## TG O-18:1_18:1_18:2

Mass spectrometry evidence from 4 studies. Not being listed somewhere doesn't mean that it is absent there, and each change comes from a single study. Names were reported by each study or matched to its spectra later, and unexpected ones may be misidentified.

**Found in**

- bone (Homo sapiens) — 1 study
- brown adipose tissue (Mus musculus) — 1 study
- inguinal adipose tissue (Mus musculus) — 1 study
- perigonadal adipose tissue (Mus musculus) — 1 study

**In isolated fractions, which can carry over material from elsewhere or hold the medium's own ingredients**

- heart, mitochondria (Mus musculus) — 1 study

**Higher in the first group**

- brown adipose tissue of 8-10 week old male C57BL/6J mice | Fads2 knockout vs wild type | 2.2-fold (n=3)